**Glycine max LOC100305473 Ribosomal protein L15**

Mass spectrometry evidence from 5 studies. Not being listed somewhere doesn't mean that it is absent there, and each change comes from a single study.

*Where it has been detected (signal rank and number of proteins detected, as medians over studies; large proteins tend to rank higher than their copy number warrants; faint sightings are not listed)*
* root — rank 440 of 5500 (1 study)
* radicle — rank 420 of 3100 (1 study)
* leaf — rank 900 of 4500 (2 studies, 480 to 1300)
* alternative protein food — rank 1100 of 4300 (1 study)